Title: Cytosolic fatty-acid binding proteins domain-containing protein (A0A2K5VFN5) in Macaca fascicularis

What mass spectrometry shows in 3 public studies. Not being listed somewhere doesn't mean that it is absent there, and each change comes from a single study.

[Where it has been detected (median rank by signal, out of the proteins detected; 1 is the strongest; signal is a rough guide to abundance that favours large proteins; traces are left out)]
  spinal cord — no. 220 of 5200 (1 study)
  sperm — no. 340 of 1500 (1 study)
  cerebral cortex — no. 800 of 5300 (1 study)

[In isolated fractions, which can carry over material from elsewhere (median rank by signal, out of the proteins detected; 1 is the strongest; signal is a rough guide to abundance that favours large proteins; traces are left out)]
  cerebral cortex, synaptosomes — no. 1200 of 7900 (1 study)

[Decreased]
  sperm of adult cynomolgus macaques; cryopreservation without AFP III vs fresh: 1.6× (n=3)